Title: TG 15:1_18:1_18:2

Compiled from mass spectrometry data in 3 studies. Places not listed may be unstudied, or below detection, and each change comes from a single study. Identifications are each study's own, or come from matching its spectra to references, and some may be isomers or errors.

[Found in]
* head (Drosophila melanogaster): 1 study
* brown adipose tissue (Mus musculus): 1 study
* kidney (Mus musculus): 1 study
* blood serum (Mus musculus): 1 study